Title: Clostridioides difficile CD630_08280 (Oxidative stress glutamate synthase)

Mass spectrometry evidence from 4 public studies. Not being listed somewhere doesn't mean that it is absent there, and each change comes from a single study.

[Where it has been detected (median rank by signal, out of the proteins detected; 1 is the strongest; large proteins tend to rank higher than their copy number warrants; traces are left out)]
- cultured cells (Clostridioides difficile with Agathobacter rectalis) | #37 of 1700 (1 study)
- cultured cells | #100 of 1600 (3 studies, 78 to 170)

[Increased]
- co-culture with Agathobacter rectalis vs mono-culture — Clostridioides difficile 630 grown anaerobically in mGAM medium — 1.7× (n=4)

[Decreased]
- spores vs vegetative cells — spores of Clostridioides difficile 630 vs vegetative cells of Clostridioides difficile 630 grown in culture — 3.9× (n=3)